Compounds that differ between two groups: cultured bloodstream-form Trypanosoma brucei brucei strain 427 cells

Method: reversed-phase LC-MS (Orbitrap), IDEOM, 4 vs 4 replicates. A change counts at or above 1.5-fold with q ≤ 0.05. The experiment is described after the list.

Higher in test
* PE P-34:1: 3.4x, 4/4 agree, q=0.0002
* LPI 22:4: 2.8x, 4/4 agree, q=0.001
* PI 18:2: 2.6x, 4/4 agree, q=0.002
* LPE 20:2: 2.4x, 4/4 agree, q=0.004
* LPE 22:4: 2.2x, 4/4 agree, q=0.009
* LPE 22:6: 2x, 4/4 agree, q=0.003
* LPC 16:0: 2x, 4/4 agree, q=0.006
* LPA 16:0: 2x, 4/4 agree, q=0.02
* LPC 14:0: 2x, 4/4 agree, q=0.01
* FA 22:0: 2x, 4/4 agree, q=0.01
* LPE 20:3: 1.9x, 4/4 agree, q=0.02
* LPE 22:2: 1.9x, 4/4 agree, q=0.01
* LPE 20:4: 1.9x, 4/4 agree, q=0.01
* PC 14:2: 1.9x, 4/4 agree, q=0.02
* PC 18:2: 1.9x, 4/4 agree, q=0.006
* LPC 20:4: 1.9x, 4/4 agree, q=0.01
* LPE 16:0: 1.9x, 4/4 agree, q=0.01
* LPC 22:4: 1.9x, 4/4 agree, q=0.01
* LPC 20:2: 1.8x, 4/4 agree, q=0.009
* LPE 22:1: 1.8x, 4/4 agree, q=0.02
* LPE 18:2: 1.7x, 4/4 agree, q=0.02
* LPE 20:1: 1.7x, 4/4 agree, q=0.02
* PC 22:6: 1.7x, 4/4 agree, q=0.02
* PE-Cer 14:1;O2/20:0;O: 1.7x, 4/4 agree, q=0.02
* LPC 18:1: 1.7x, 4/4 agree, q=0.02
* FA 22:0;O: 1.7x, 4/4 agree, q=0.02
* LPC 20:3: 1.6x, 4/4 agree, q=0.02
* PE-Cer 16:1;O2/16:0: 1.6x, 4/4 agree, q=0.002
* LPE 20:0: 1.6x, 4/4 agree, q=0.01
* N-Linoleoyl ethanolamine: 1.6x, 4/4 agree, q=0.04
* LPC 16:1: 1.6x, 4/4 agree, q=0.04

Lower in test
* CAR 16:2: 16x, 4/4 agree, q=3e-06
* SM with a 16:0 acyl chain: 2.8x, 4/4 agree, q=0.0009
* PC O-24:0: 2.7x, 4/4 agree, q=0.001
* PC O-22:4: 2.6x, 4/4 agree, q=9e-05
* LPE 18:1: 2.5x, 4/4 agree, q=0.0002
* PC 42:11: 2.4x, 4/4 agree, q=0.05
* N-Palmitoyl methionine: 2.4x, 4/4 agree, q=0.002
* SM 36:0;O2: 2.3x, 4/4 agree, q=0.01
* LPC 24:0: 2.2x, 4/4 agree, q=0.001
* LPC 20:5: 2.2x, 4/4 agree, q=0.01
* PS O-18:0: 2.1x, 4/4 agree, q=0.001
* PC O-20:0: 2.1x, 4/4 agree, q=0.002
* LPC 22:0: 2.1x, 4/4 agree, q=0.003
* SM 32:0;O2: 2.1x, 4/4 agree, q=0.0004
* SM 32:2;O2: 2x, 4/4 agree, q=0.0009
* PC 44:11: 1.9x, 4/4 agree, q=0.0002
* LPC 14:1: 1.9x, 4/4 agree, q=0.002
* PG 32:0: 1.9x, 4/4 agree, q=0.02
* PS 42:10: 1.8x, 4/4 agree, q=0.01
* LPE O-18:2: 1.8x, 4/4 agree, q=0.002
* PC 42:7: 1.7x, 4/4 agree, q=0.0003
* PS O-40:4: 1.7x, 4/4 agree, q=0.006
* PC 42:9: 1.7x, 4/4 agree, q=0.0008
* PS O-34:1: 1.7x, 4/4 agree, q=0.03
* PS O-32:0: 1.6x, 4/4 agree, q=0.01
* PS P-42:6: 1.6x, 4/4 agree, q=0.04
* LPC 24:1: 1.6x, 4/4 agree, q=0.03
* PG 40:7: 1.5x, 4/4 agree, q=0.04
* PE P-20:0: 1.5x, 4/4 agree, q=0.002
* PC 42:8: 1.5x, 4/4 agree, q=0.0009

What differed: MMV688279 (0.5 µM, 5 h) vs DMSO. Cultured bloodstream-form Trypanosoma brucei brucei 427 cells were exposed for five hours to 0.5 µM MMV688279 or to the DMSO vehicle. MMV688279 is one of the open-access Pathogen Box compounds with activity against trypanosomes. The screen profiled cell extracts by LC-MS to find clues to each compound's mode of action. Lipids were annotated by accurate mass only.

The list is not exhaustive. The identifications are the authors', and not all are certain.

Many lysophospholipids (LPC and LPE with 16 to 22 carbon chains) rise about two-fold, while several sphingomyelins and ether-linked PC and PS species fall. The acylcarnitine CAR 16:2 shows by far the largest drop. A similar shift, in some cases as strong or stronger, appears with several other compounds in the screen, so part of it may be a general stress response rather than a specific target effect.